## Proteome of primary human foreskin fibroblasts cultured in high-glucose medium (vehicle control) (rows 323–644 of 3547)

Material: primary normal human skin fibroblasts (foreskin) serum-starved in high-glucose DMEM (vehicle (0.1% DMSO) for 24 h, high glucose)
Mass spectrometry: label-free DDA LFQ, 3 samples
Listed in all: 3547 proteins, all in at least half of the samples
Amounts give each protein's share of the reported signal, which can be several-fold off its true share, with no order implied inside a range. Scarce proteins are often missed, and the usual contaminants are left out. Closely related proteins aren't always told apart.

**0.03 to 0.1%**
ACAT1 – Acetyl-CoA acetyltransferase, mitochondrial [P24752]
ACO2 – Aconitate hydratase, mitochondrial [Q99798]
ACTR1A – Alpha-centractin [P61163]
ADAMTS1 – A disintegrin and metalloproteinase with thrombospondin motifs 1 [Q9UHI8]
AHCY – Adenosylhomocysteinase [P23526]
ALDH18A1 – Delta-1-pyrroline-5-carboxylate synthase [P54886]
ANXA4 – Annexin A4 [P09525]
ANXA7 – Annexin A7 [P20073]
AP2M1 – AP-2 complex subunit mu [Q96CW1]
ARCN1 – Coatomer subunit delta [P48444]
ARF4 – ADP-ribosylation factor 4 [P18085]
ARHGAP1 – Rho GTPase-activating protein 1 [Q07960]
ARPC3 – Actin-related protein 2/3 complex subunit 3 [O15145]
ASPH – Aspartyl/asparaginyl beta-hydroxylase [Q12797]
ATIC – Bifunctional purine biosynthesis protein ATIC [P31939]
ATL3 – Atlastin-3 [Q6DD88]
B2M – Beta-2-microglobulin [P61769]
CAPZA1 – F-actin-capping protein subunit alpha-1 [P52907]
CAPZA2 – F-actin-capping protein subunit alpha-2 [P47755]
CAPZB – F-actin-capping protein subunit beta [P47756]
CCN1 – CCN family member 1 [O00622]
CD109 – CD109 antigen [Q6YHK3]
CDC42 – Cell division control protein 42 homolog [P60953]
CMPK1 – UMP-CMP kinase [P30085]
COL6A2 – Collagen alpha-2(VI) chain [P12110]
COTL1 – Coactosin-like protein [Q14019]
CPNE1 – Copine-1 [Q99829]
CRABP2 – Cellular retinoic acid-binding protein 2 [P29373]
CRTAP – Cartilage-associated protein [O75718]
CS – Citrate synthase, mitochondrial [O75390]
CSTB – Cystatin-B [P04080]
CTTN – Src substrate cortactin [Q14247]
CUL4B – Cullin-4B [Q13620]
CYFIP1 – Cytoplasmic FMR1-interacting protein 1 [Q7L576]
DARS1 – Aspartate--tRNA ligase, cytoplasmic [P14868]
DBN1 – Drebrin [Q16643]
DCTN1 – Dynactin subunit 1 [Q14203]
DCTN2 – Dynactin subunit 2 [Q13561]
DDB1 – DNA damage-binding protein 1 [Q16531]
DDOST – Dolichyl-diphosphooligosaccharide--protein glycosyltransferase 48 kDa subunit [P39656]
DDX1 – ATP-dependent RNA helicase DDX1 [Q92499]
DDX5 – Probable ATP-dependent RNA helicase DDX5 [P17844]
DHX15 – ATP-dependent RNA helicase DHX15 [O43143]
DNM1L – Dynamin-1-like protein [O00429]
DPYSL3 – Dihydropyrimidinase-related protein 3 [Q14195]
ECHS1 – Enoyl-CoA hydratase, mitochondrial [P30084]
EEF1B2 – Elongation factor 1-beta [P24534]
EIF2S1 – Eukaryotic translation initiation factor 2 subunit 1 [P05198]
EIF2S3/EIF2S3B – Eukaryotic translation initiation factor 2 subunit 3 [P41091]
EIF3B – Eukaryotic translation initiation factor 3 subunit B [P55884]
EIF3C/EIF3CL – Eukaryotic translation initiation factor 3 subunit C [Q99613]
EIF3E – Eukaryotic translation initiation factor 3 subunit E [P60228]
EIF3L – Eukaryotic translation initiation factor 3 subunit L [Q9Y262]
EIF4A3 – Eukaryotic initiation factor 4A-III [P38919]
EMILIN1 – EMILIN-1 [Q9Y6C2]
ERP44 – Endoplasmic reticulum resident protein 44 [Q9BS26]
ESD – S-formylglutathione hydrolase [P10768]
FHL2 – Four and a half LIM domains protein 2 [Q14192]
FKBP9 – Peptidyl-prolyl cis-trans isomerase FKBP9 [O95302]
G3BP1 – Ras GTPase-activating protein-binding protein 1 [Q13283]
GBE1 – 1,4-alpha-glucan-branching enzyme [Q04446]
GFPT1 – Glutamine--fructose-6-phosphate aminotransferase [isomerizing] 1 [Q06210]
GLUD1/GLUD2 – Glutamate dehydrogenase 1, mitochondrial [P00367]
GNG12 – Guanine nucleotide-binding protein G(I)/G(S)/G(O) subunit gamma-12 [Q9UBI6]
GOT2 – Aspartate aminotransferase, mitochondrial [P00505]
GSTM3 – Glutathione S-transferase Mu 3 [P21266]
H1-5 – Histone H1.5 [P16401]
H3C15/H3-4/H3C1/… – Histone H3.2 [Q71DI3]
HADHB – Trifunctional enzyme subunit beta, mitochondrial [P55084]
HARS1 – Histidine--tRNA ligase, cytoplasmic [P12081]
HNRNPL – Heterogeneous nuclear ribonucleoprotein L [P14866]
HNRNPR – Heterogeneous nuclear ribonucleoprotein R [O43390]
HNRNPUL2 – Heterogeneous nuclear ribonucleoprotein U-like protein 2 [Q1KMD3]
HSD17B4 – Peroxisomal multifunctional enzyme type 2 [P51659]
HSPB6 – Heat shock protein beta-6 [O14558]
HUWE1 – E3 ubiquitin-protein ligase HUWE1 [Q7Z6Z7]
IARS1 – Isoleucine--tRNA ligase, cytoplasmic [P41252]
IDH1 – Isocitrate dehydrogenase [NADP] cytoplasmic [O75874]
IDH2 – Isocitrate dehydrogenase [NADP], mitochondrial [P48735]
ILF2 – Interleukin enhancer-binding factor 2 [Q12905]
ILK – Scaffold protein ILK [Q13418]
IMPDH2 – Inosine-5'-monophosphate dehydrogenase 2 [P12268]
ITGAV – Integrin alpha-V [P06756]
KHSRP – Far upstream element-binding protein 2 [Q92945]
KTN1 – Kinectin [Q86UP2]
LAMP1 – Lysosome-associated membrane glycoprotein 1 [P11279]
LIMA1 – LIM domain and actin-binding protein 1 [Q9UHB6]
LMAN1 – Protein ERGIC-53 [P49257]
LMNB1 – Lamin-B1 [P20700]
LMNB2 – Lamin-B2 [Q03252]
LMO7 – LIM domain only protein 7 [Q8WWI1]
LRPPRC – Leucine-rich PPR motif-containing protein, mitochondrial [P42704]
MAP1A – Microtubule-associated protein 1A [P78559]
MAPK1 – Mitogen-activated protein kinase 1 [P28482]
MARCKS – Myristoylated alanine-rich C-kinase substrate [P29966]
MRC2 – C-type mannose receptor 2 [Q9UBG0]
MT2A/MT1X/MT1G – Metallothionein-2 [P02795]
MTHFD1 – C-1-tetrahydrofolate synthase, cytoplasmic [P11586]
MYLK – Myosin light chain kinase, smooth muscle [Q15746]
MYO1B – Unconventional myosin-Ib [O43795]
NACA – Nascent polypeptide-associated complex subunit alpha, muscle-specific form [E9PAV3]
NAP1L1 – Nucleosome assembly protein 1-like 1 [P55209]
NARS1 – Asparagine--tRNA ligase, cytoplasmic [O43776]
NES – Nestin [P48681]
NME1 – Nucleoside diphosphate kinase A [P15531]
NNMT – Nicotinamide N-methyltransferase [P40261]
NPEPPS – Puromycin-sensitive aminopeptidase [P55786]
NUMA1 – Nuclear mitotic apparatus protein 1 [Q14980]
OLA1 – Obg-like ATPase 1 [Q9NTK5]
P3H1 – Prolyl 3-hydroxylase 1 [Q32P28]
P4HA1 – Prolyl 4-hydroxylase subunit alpha-1 [P13674]
P4HA2 – Prolyl 4-hydroxylase subunit alpha-2 [O15460]
PA2G4 – Proliferation-associated protein 2G4 [Q9UQ80]
PAICS – Bifunctional phosphoribosylaminoimidazole carboxylase/phosphoribosylaminoimidazole succinocarboxamide synthetase [P22234]
PAPSS2 – Bifunctional 3'-phosphoadenosine 5'-phosphosulfate synthase 2 [O95340]
PCBP2 – Poly(rC)-binding protein 2 [Q15366]
PDLIM5 – PDZ and LIM domain protein 5 [Q96HC4]
PDLIM7 – PDZ and LIM domain protein 7 [Q9NR12]
PGM1 – Phosphoglucomutase-1 [P36871]
PGRMC1 – Membrane-associated progesterone receptor component 1 [O00264]
PHB1 – Prohibitin 1 [P35232]
PHB2 – Prohibitin-2 [Q99623]
PLOD1 – Procollagen-lysine,2-oxoglutarate 5-dioxygenase 1 [Q02809]
PPP1R12A – Protein phosphatase 1 regulatory subunit 12A [O14974]
PRDX4 – Peroxiredoxin-4 [Q13162]
PRKAR1A – cAMP-dependent protein kinase type I-alpha regulatory subunit [P10644]
PRMT1 – Protein arginine N-methyltransferase 1 [Q99873]
PRPF8 – Pre-mRNA-processing-splicing factor 8 [Q6P2Q9]
PSAT1 – Phosphoserine aminotransferase [Q9Y617]
PSMA1 – Proteasome subunit alpha type-1 [P25786]
PSMA4 – Proteasome subunit alpha type-4 [P25789]
PSMA6 – Proteasome subunit alpha type-6 [P60900]
PSMA7 – Proteasome subunit alpha type-7 [O14818]
PSMB1 – Proteasome subunit beta type-1 [P20618]
PSMC1 – 26S proteasome regulatory subunit 4 [P62191]
PSMC2 – 26S proteasome regulatory subunit 7 [P35998]
PSMC3 – 26S proteasome regulatory subunit 6A [P17980]
PSMC4 – 26S proteasome regulatory subunit 6B [P43686]
PSMC5 – 26S proteasome regulatory subunit 8 [P62195]
PSMD1 – 26S proteasome non-ATPase regulatory subunit 1 [Q99460]
PSMD11 – 26S proteasome non-ATPase regulatory subunit 11 [O00231]
PSMD12 – 26S proteasome non-ATPase regulatory subunit 12 [O00232]
PSMD13 – 26S proteasome non-ATPase regulatory subunit 13 [Q9UNM6]
PSMD3 – 26S proteasome non-ATPase regulatory subunit 3 [O43242]
PSME1 – Proteasome activator complex subunit 1 [Q06323]
PSME2 – Proteasome activator complex subunit 2 [Q9UL46]
PTGES3 – Prostaglandin E synthase 3 [Q15185]
PTGS1 – Prostaglandin G/H synthase 1 [P23219]
PYGB – Glycogen phosphorylase, brain form [P11216]
QARS1 – Glutamine--tRNA ligase [P47897]
RAB11B/RAB11A – Ras-related protein Rab-11B [Q15907]
RAB2A – Ras-related protein Rab-2A [P61019]
RAB5C – Ras-related protein Rab-5C [P51148]
RAB6A – Ras-related protein Rab-6A [P20340]
RAB7A – Ras-related protein Rab-7a [P51149]
RAC1/RAC3 – Ras-related C3 botulinum toxin substrate 1 [P63000]
RAD23B – UV excision repair protein RAD23 homolog B [P54727]
RANGAP1 – Ran GTPase-activating protein 1 [P46060]
RARS1 – Arginine--tRNA ligase, cytoplasmic [P54136]
RBMX – RNA-binding motif protein, X chromosome [P38159]
RCN1 – Reticulocalbin-1 [Q15293]
RPL10 – Large ribosomal subunit protein uL16 [P27635]
RPL10A – Large ribosomal subunit protein uL1 [P62906]
RPL11 – Large ribosomal subunit protein uL5 [P62913]
RPL13A – Large ribosomal subunit protein uL13 [P40429]
RPL14 – Large ribosomal subunit protein eL14 [P50914]
RPL18A – Large ribosomal subunit protein eL20 [Q02543]
RPL21 – Large ribosomal subunit protein eL21 [P46778]
RPL22 – Large ribosomal subunit protein eL22 [P35268]
RPL23 – Large ribosomal subunit protein uL14 [P62829]
RPL24 – Large ribosomal subunit protein eL24 [P83731]
RPL26 – Large ribosomal subunit protein uL24 [P61254]
RPL27 – Large ribosomal subunit protein eL27 [P61353]
RPL28 – Large ribosomal subunit protein eL28 [P46779]
RPL30 – Large ribosomal subunit protein eL30 [P62888]
RPL31 – Large ribosomal subunit protein eL31 [P62899]
RPL8 – Large ribosomal subunit protein uL2 [P62917]
RPL9 – Large ribosomal subunit protein uL6 [P32969]
RPLP1 – Large ribosomal subunit protein P1 [P05386]
RPS10/RPS10P5 – Small ribosomal subunit protein eS10 [P46783]
RPS14 – Small ribosomal subunit protein uS11 [P62263]
RPS15A – Small ribosomal subunit protein uS8 [P62244]
RPS17 – Small ribosomal subunit protein eS17 [P08708]
RPS20 – Small ribosomal subunit protein uS10 [P60866]
RPS21 – Small ribosomal subunit protein eS21 [P63220]
RPS25 – Small ribosomal subunit protein eS25 [P62851]
RPS6 – Small ribosomal subunit protein eS6 [P62753]
S100A13 – Protein S100-A13 [Q99584]
SAR1A – Small COPII coat GTPase SAR1A [Q9NR31]
SARS1 – Serine--tRNA ligase, cytoplasmic [P49591]
SCP2 – Sterol carrier protein 2 [P22307]
SEC22B – Vesicle-trafficking protein SEC22b [O75396]
SEC24D – Protein transport protein Sec24D [O94855]
SERBP1 – SERPINE1 mRNA-binding protein 1 [Q8NC51]
SERPINB2 – Plasminogen activator inhibitor 2 [P05120]
SERPINB6 – Serpin B6 [P35237]
SF3B1 – Splicing factor 3B subunit 1 [O75533]
SF3B3 – Splicing factor 3B subunit 3 [Q15393]
SH3BGRL3 – SH3 domain-binding glutamic acid-rich-like protein 3 [Q9H299]
SHMT2 – Serine hydroxymethyltransferase, mitochondrial [P34897]
SLC3A2 – Amino acid transporter heavy chain SLC3A2 [P08195]
SNRNP200 – U5 small nuclear ribonucleoprotein 200 kDa helicase [O75643]
SOD1 – Superoxide dismutase [Cu-Zn] [P00441]
SRSF1 – Serine/arginine-rich splicing factor 1 [Q07955]
ST13/ST13P5/ST13P4 – Hsc70-interacting protein [P50502]
STAT1 – Signal transducer and activator of transcription 1-alpha/beta [P42224]
STMN1 – Stathmin [P16949]
STT3A – Dolichyl-diphosphooligosaccharide--protein glycosyltransferase subunit STT3A [P46977]
TARS1 – Threonine--tRNA ligase 1, cytoplasmic [P26639]
THBS1 – Thrombospondin-1 [P07996]
TMEM43 – Transmembrane protein 43 [Q9BTV4]
TPD52L2 – Tumor protein D54 [O43399]
TPM3 – Tropomyosin alpha-3 chain [P06753]
TPT1 – Translationally-controlled tumor protein [P13693]
TRIM28 – Transcription intermediary factor 1-beta [Q13263]
TUBA4A – Tubulin alpha-4A chain [P68366]
TUBB3 – Tubulin beta-3 chain [Q13509]
TUFM – Elongation factor Tu, mitochondrial [P49411]
TXNRD1 – Thioredoxin reductase 1, cytoplasmic [Q16881]
UBE2N – Ubiquitin-conjugating enzyme E2 N [P61088]
UBR4 – E3 ubiquitin-protein ligase UBR4 [Q5T4S7]
UGGT1 – UDP-glucose:glycoprotein glucosyltransferase 1 [Q9NYU2]
UGP2 – UTP--glucose-1-phosphate uridylyltransferase [Q16851]
UPF1 – Regulator of nonsense transcripts 1 [Q92900]
USP5 – Ubiquitin carboxyl-terminal hydrolase 5 [P45974]
UTRN – Utrophin [P46939]
VARS1 – Valine--tRNA ligase [P26640]
VPS35 – Vacuolar protein sorting-associated protein 35 [Q96QK1]
WARS1 – Tryptophan--tRNA ligase, cytoplasmic [P23381]
YARS1 – Tyrosine--tRNA ligase, cytoplasmic [P54577]
YBX1 – Y-box-binding protein 1 [P67809]
YWHAB – 14-3-3 protein beta/alpha [P31946]
YWHAH – 14-3-3 protein eta [Q04917]

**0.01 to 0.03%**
AK1 – Adenylate kinase isoenzyme 1 [P00568]
ALDH1L2 – Mitochondrial 10-formyltetrahydrofolate dehydrogenase [Q3SY69]
ALDH9A1 – 4-trimethylaminobutyraldehyde dehydrogenase [P49189]
ALDOC – Fructose-bisphosphate aldolase C [P09972]
AP3B1 – AP-3 complex subunit beta-1 [O00203]
APEX1 – DNA repair nuclease/redox regulator APEX1 [P27695]
ATP1B3 – Sodium/potassium-transporting ATPase subunit beta-3 [P54709]
ATP5PO – ATP synthase peripheral stalk subunit OSCP, mitochondrial [P48047]
BANF1 – Barrier-to-autointegration factor [O75531]
BASP1 – Brain acid soluble protein 1 [P80723]
BZW1 – eIF5-mimic protein 2 [Q7L1Q6]
CNN3 – Calponin-3 [Q15417]
CSPG4 – Chondroitin sulfate proteoglycan 4 [Q6UVK1]
CTPS1 – CTP synthase 1 [P17812]
CYCS – Cytochrome c [P99999]
EEA1 – Early endosome antigen 1 [Q15075]
EFTUD2 – 116 kDa U5 small nuclear ribonucleoprotein component [Q15029]
EIF4G2 – Eukaryotic translation initiation factor 4 gamma 2 [P78344]
ELN – Elastin [P15502]
ELOB – Elongin-B [Q15370]
EPHX1 – Epoxide hydrolase 1 [P07099]
FH – Fumarate hydratase, mitochondrial [P07954]
FKBP1A – Peptidyl-prolyl cis-trans isomerase FKBP1A [P62942]
FUBP1 – Far upstream element-binding protein 1 [Q96AE4]
FUS – RNA-binding protein FUS [P35637]
GART – Trifunctional purine biosynthetic protein adenosine-3 [P22102]
GLG1 – Golgi apparatus protein 1 [Q92896]
GLO1 – Lactoylglutathione lyase [Q04760]
HLA-C – HLA class I histocompatibility antigen, C alpha chain [P10321]
HSPE1 – 10 kDa heat shock protein, mitochondrial [P61604]
HSPH1 – Heat shock protein 105 kDa [Q92598]
HTRA1 – Serine protease HTRA1 [Q92743]
IGFBP5 – Insulin-like growth factor-binding protein 5 [P24593]
IKBIP – Inhibitor of nuclear factor kappa-B kinase-interacting protein [Q70UQ0]
IMMT – MICOS complex subunit MIC60 [Q16891]
KANK2 – KN motif and ankyrin repeat domain-containing protein 2 [Q63ZY3]
LARS1 – Leucine--tRNA ligase, cytoplasmic [Q9P2J5]
MAPRE1 – Microtubule-associated protein RP/EB family member 1 [Q15691]
MOB4 – MOB-like protein phocein [Q9Y3A3]
MT-CO2 – Cytochrome c oxidase subunit 2 [P00403]
MYDGF – Myeloid-derived growth factor [Q969H8]
NAMPT – Nicotinamide phosphoribosyltransferase [P43490]
NAP1L4 – Nucleosome assembly protein 1-like 4 [Q99733]
NSF – Vesicle-fusing ATPase [P46459]
OAT – Ornithine aminotransferase, mitochondrial [P04181]
PALLD – Palladin [Q8WX93]
PARVA – Alpha-parvin [Q9NVD7]
PCNA – Proliferating cell nuclear antigen [P12004]
PDLIM1 – PDZ and LIM domain protein 1 [O00151]
PGLS – 6-phosphogluconolactonase [O95336]
PITRM1 – Presequence protease, mitochondrial [Q5JRX3]
PRDX3 – Thioredoxin-dependent peroxide reductase, mitochondrial [P30048]
PSMA2 – Proteasome subunit alpha type-2 [P25787]
PSMA3 – Proteasome subunit alpha type-3 [P25788]
PSMA5 – Proteasome subunit alpha type-5 [P28066]
PSMB5 – Proteasome subunit beta type-5 [P28074]
PSMC6 – 26S proteasome regulatory subunit 10B [P62333]
PSMD5 – 26S proteasome non-ATPase regulatory subunit 5 [Q16401]
PSMD6 – 26S proteasome non-ATPase regulatory subunit 6 [Q15008]
PSMD7 – 26S proteasome non-ATPase regulatory subunit 7 [P51665]
PTMA – Prothymosin alpha [P06454]
RAB14 – Ras-related protein Rab-14 [P61106]
RBBP4 – Histone-binding protein RBBP4 [Q09028]
RECQL – ATP-dependent DNA helicase Q1 [P46063]
RPL19 – Large ribosomal subunit protein eL19 [P84098]
RPL23A – Large ribosomal subunit protein uL23 [P62750]
RPL27A – Large ribosomal subunit protein uL15 [P46776]
RPL34 – Large ribosomal subunit protein eL34 [P49207]
RPL35A – Large ribosomal subunit protein eL33 [P18077]
RPL36 – Large ribosomal subunit protein eL36 [Q9Y3U8]
RPS28 – Small ribosomal subunit protein eS28 [P62857]
RTCB – RNA-splicing ligase RtcB homolog [Q9Y3I0]
RTRAF – RNA transcription, translation and transport factor protein [Q9Y224]
RUVBL1 – RuvB-like 1 [Q9Y265]
S100A10 – Protein S100-A10 [P60903]
SDHA – Succinate dehydrogenase [ubiquinone] flavoprotein subunit, mitochondrial [P31040]
SEC61A1/SEC61A2 – Protein transport protein Sec61 subunit alpha isoform 1 [P61619]
SLC25A5 – ADP/ATP translocase 2 [P05141]
SNRPD2 – Small nuclear ribonucleoprotein Sm D2 [P62316]
SRSF7 – Serine/arginine-rich splicing factor 7 [Q16629]
SSB – Lupus La protein [P05455]
STRAP – Serine-threonine kinase receptor-associated protein [Q9Y3F4]
TFRC – Transferrin receptor protein 1 [P02786]
TNPO1 – Transportin-1 [Q92973]
TUBB8 – Tubulin beta-8 chain [Q3ZCM7]
UBE2L3 – Ubiquitin-conjugating enzyme E2 L3 [P68036]
UBE2V1 – Ubiquitin-conjugating enzyme E2 variant 1 [Q13404]
USO1 – General vesicular transport factor p115 [O60763]
VASP – Vasodilator-stimulated phosphoprotein [P50552]